**Gallus gallus PAXIP1, PAX transactivation activation domain-interacting protein [A0A1D5NZ11]**

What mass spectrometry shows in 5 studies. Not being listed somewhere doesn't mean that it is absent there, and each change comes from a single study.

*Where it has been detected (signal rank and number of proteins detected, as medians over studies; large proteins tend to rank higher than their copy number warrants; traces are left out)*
- DT40 cells: #3000 of 6100 (1 study)
- bursa of Fabricius (Gallus gallus with Reticuloendotheliosis virus): #3000 of 5600 (1 study)
- chondrogenic micromass culture: #3700 of 5900 (1 study)
- midbrain: #3700 of 5800 (1 study)

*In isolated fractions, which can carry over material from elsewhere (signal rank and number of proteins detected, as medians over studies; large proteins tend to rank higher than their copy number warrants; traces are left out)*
- DT40 cells, chromatin: #860 of 4200 (1 study)

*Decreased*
- chondrogenic micromass cultures from chicken embryonic limb bud chondroprogenitor cells | day 15 vs day 1 of chondrogenic culture | quantified only in Day 1 (n=3)
- chondrogenic micromass cultures from chicken embryonic limb bud chondroprogenitor cells | day 6 vs day 1 of chondrogenic culture | 3.5x (n=3)